prfC (Peptide chain release factor 3), Lactococcus lactis

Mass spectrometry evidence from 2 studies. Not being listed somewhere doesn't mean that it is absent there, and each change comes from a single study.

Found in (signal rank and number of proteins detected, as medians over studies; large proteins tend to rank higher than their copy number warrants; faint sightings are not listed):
  cultured cells; rank 480 of 890 (1 study)

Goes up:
  Lactococcus lactis subsp. lactis biovar diacetylactis FM03 cells from lactose-limited chemostats; pH 8 vs pH 6: 5.9x (n=4)
  Lactococcus lactis subsp. lactis biovar diacetylactis FM03 cells from lactose-limited chemostats; pH 8 vs pH 7: 2.8x (n=4)